PF3D7_1224600 Holocytochrome c-type synthase in Plasmodium falciparum [Q8I5H1]

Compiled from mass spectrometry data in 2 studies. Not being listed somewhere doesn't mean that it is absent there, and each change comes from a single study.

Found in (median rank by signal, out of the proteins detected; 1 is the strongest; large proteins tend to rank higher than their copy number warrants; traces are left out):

* cultured cells | no. 1500 of 4200 (1 study)
* gametocytes | no. 2400 of 4300 (1 study)
* asexual blood stage (Plasmodium falciparum with Homo sapiens) | no. 3700 of 5900 (1 study)